== ALK1, Serine/threonine-protein kinase Haspin homolog ALK1, Saccharomyces cerevisiae [P43633] ==

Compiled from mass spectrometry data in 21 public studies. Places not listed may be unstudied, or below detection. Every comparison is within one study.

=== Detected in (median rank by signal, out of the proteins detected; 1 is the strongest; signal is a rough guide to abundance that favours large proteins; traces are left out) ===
  cultured cells  rank 2100 of 3900 (6 studies, 930 to 3400)

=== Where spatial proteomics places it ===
  cytosol  yeast cells

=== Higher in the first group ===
  rpn4 deletion vs wild type, both untreated, in wild-type Saccharomyces cerevisiae cells grown in SCD medium: 8.5-fold (n=4)
  Zeocin vs untreated, in wild-type cells, in chromatin fraction of alpha-factor G1-arrested Saccharomyces cerevisiae cells: 2.8-fold (n=3)
  30 min recovery vs YPE growth, wild type, in Saccharomyces cerevisiae cells: 1.9-fold (n=3)
  2 h recovery vs YPE growth, wild type, in Saccharomyces cerevisiae cells: 3.2-fold (n=3)
  ubc4 deletion vs wild type, in exponentially growing Saccharomyces cerevisiae W303 cells in YEPD medium at 25 °C: 1.7-fold (n=3)
  Sam37 S194E,S199E,T201E phosphomimetic mutant vs wild type, both at 37 °C, in mitochondria isolated from Saccharomyces cerevisiae YPH499 cells: 1.6-fold (n=4)
  37 °C vs 23 °C in wild type, in mitochondria isolated from Saccharomyces cerevisiae YPH499 cells: quantified only in WT 37 °C (n=4)

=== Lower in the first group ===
  ups1Δ vs wild type, in Saccharomyces cerevisiae cells grown in synthetic complete glucose medium: 1.9-fold (n=4)
  2 h glycerol at 37°C vs glucose, wild type, in Saccharomyces cerevisiae BY4741 cells: 2.1-fold (n=4)
  desiccated and rehydrated soluble fraction vs total lysate, in clarified lysate of Saccharomyces cerevisiae BY4742 cells from log-phase culture: 2.4-fold (n=3)
  glucose starvation in SC medium for 20 h vs exponential growth in glucose medium, in haploid Saccharomyces cerevisiae cells grown in SCD medium: 1.6-fold (n=4)

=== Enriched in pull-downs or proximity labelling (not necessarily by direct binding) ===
  Sgo1-6His-3Flag pull-down vs untagged control, in affinity purifications of Sgo1-6His-3Flag from Saccharomyces cerevisiae cells arrested in benomyl vs affinity purifications from Saccharomyces cerevisiae cells arrested in benomyl: 4-fold (n=3)
  Pwp2-GFP pull-down vs GFP alone, both with empty vector, in GFP-Trap pull-downs from baker's yeast cells: 2.3-fold (n=4)
  Utp18-GFP pull-down vs GFP alone, both with empty vector, in GFP-Trap pull-downs from baker's yeast cells: 2.1-fold (n=4)

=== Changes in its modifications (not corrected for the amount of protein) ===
  S216 phosphorylation (P43633): nitrogen starvation vs exponential growth, wild type, in Saccharomyces cerevisiae wild-type cells grown in synthetic dextrose complete medium: 1.7-fold lower (n=6)
  S218 phosphorylation (P43633): nitrogen starvation vs exponential growth, wild type, in Saccharomyces cerevisiae wild-type cells grown in synthetic dextrose complete medium: 3.6-fold lower (n=6)
  S219 phosphorylation (P43633): nitrogen starvation vs exponential growth, wild type, in Saccharomyces cerevisiae wild-type cells grown in synthetic dextrose complete medium: 1.7-fold lower (n=6)
  S258 phosphorylation (P43633): starvation vs exponential growth, in Saccharomyces cerevisiae BY4741 cells: quantified only in Exponential (n=2)
  S267 phosphorylation (P43633): nitrogen starvation vs exponential growth, wild type, in Saccharomyces cerevisiae wild-type cells grown in synthetic dextrose complete medium: 1.7-fold lower (n=6)
  S291 phosphorylation (P43633): heat shock vs exponential growth, both untreated, in Saccharomyces cerevisiae cells grown in SD medium: 2.6-fold higher (n=3)
  S291 phosphorylation (P43633): nitrogen starvation vs exponential growth, wild type, in Saccharomyces cerevisiae wild-type cells grown in synthetic dextrose complete medium: 2.3-fold lower (n=6)
  S303 phosphorylation (P43633): nocodazole mitotic arrest (90 min) vs early S-phase (30 min) after release from G1, in W303 Saccharomyces cerevisiae cells synchronized in G1 with alpha factor and released: 3.1-fold higher (n=3)
  S303 phosphorylation (P43633): PKA inhibitor vs untreated, in exponential growth, in Saccharomyces cerevisiae cells grown in SD medium: 5.8-fold lower (n=3)
  S303 phosphorylation (P43633): heat shock vs exponential growth, both untreated, in Saccharomyces cerevisiae cells grown in SD medium: 2.7-fold lower (n=3)
  S303 phosphorylation (P43633): starvation vs exponential growth, in Saccharomyces cerevisiae BY4741 cells: quantified only in Exponential (n=2)
  S351 phosphorylation (P43633): starvation vs exponential growth, in Saccharomyces cerevisiae BY4741 cells: quantified only in Exponential (n=2)
  S353 phosphorylation (P43633): nitrogen starvation vs exponential growth, wild type, in Saccharomyces cerevisiae wild-type cells grown in synthetic dextrose complete medium: 2.9-fold lower (n=6)
  S354 phosphorylation (P43633): starvation vs exponential growth, in Saccharomyces cerevisiae BY4741 cells: quantified only in Exponential (n=2)
  S356 phosphorylation (P43633): rapamycin for 1 h vs untreated, in npr1 deletion cells, in Saccharomyces cerevisiae cells grown in synthetic dextrose complete medium: 1.7-fold higher (n=3)
  S368 phosphorylation (P43633): nitrogen starvation vs exponential growth, wild type, in Saccharomyces cerevisiae wild-type cells grown in synthetic dextrose complete medium: 1.6-fold lower (n=6)
  S374 phosphorylation (P43633): nitrogen starvation vs exponential growth, wild type, in Saccharomyces cerevisiae wild-type cells grown in synthetic dextrose complete medium: 1.6-fold lower (n=6)
  S377 phosphorylation (P43633): nitrogen starvation vs exponential growth, wild type, in Saccharomyces cerevisiae wild-type cells grown in synthetic dextrose complete medium: 1.5-fold lower (n=6)
  S406 phosphorylation (P43633): nitrogen starvation vs exponential growth, wild type, in Saccharomyces cerevisiae wild-type cells grown in synthetic dextrose complete medium: 2.2-fold lower (n=6)
  S419 phosphorylation (P43633): nitrogen starvation vs exponential growth, wild type, in Saccharomyces cerevisiae wild-type cells grown in synthetic dextrose complete medium: 1.8-fold lower (n=6)
  S440 phosphorylation (P43633): nitrogen starvation vs exponential growth, wild type, in Saccharomyces cerevisiae wild-type cells grown in synthetic dextrose complete medium: 1.8-fold lower (n=6)
  S440 and/or S443 phosphorylation (P43633): heat shock vs exponential growth, both untreated, in Saccharomyces cerevisiae cells grown in SD medium: quantified only in exponential untreated (n=3)
  S446 phosphorylation (P43633): nitrogen starvation vs exponential growth, wild type, in Saccharomyces cerevisiae wild-type cells grown in synthetic dextrose complete medium: 1.5-fold lower (n=6)
  S449 phosphorylation (P43633): nitrogen starvation vs exponential growth, wild type, in Saccharomyces cerevisiae wild-type cells grown in synthetic dextrose complete medium: 1.7-fold lower (n=6)
  S76 phosphorylation (P43633): nitrogen starvation vs exponential growth, wild type, in Saccharomyces cerevisiae wild-type cells grown in synthetic dextrose complete medium: 1.6-fold lower (n=6)
  S76 and/or S79 phosphorylation (P43633): starvation vs exponential growth, in Saccharomyces cerevisiae BY4741 cells: quantified only in Exponential (n=2)
  S79 phosphorylation (P43633): nitrogen starvation vs exponential growth, wild type, in Saccharomyces cerevisiae wild-type cells grown in synthetic dextrose complete medium: 1.7-fold lower (n=6)
  T172 phosphorylation (P43633): nitrogen starvation vs exponential growth, wild type, in Saccharomyces cerevisiae wild-type cells grown in synthetic dextrose complete medium: 4.9-fold lower (n=6)
  T305 phosphorylation (P43633): rapamycin for 1 h vs untreated, in npr1 deletion cells, in Saccharomyces cerevisiae cells grown in synthetic dextrose complete medium: 2.6-fold higher (n=3)
  T439 phosphorylation (P43633): nitrogen starvation vs exponential growth, wild type, in Saccharomyces cerevisiae wild-type cells grown in synthetic dextrose complete medium: 1.7-fold lower (n=6)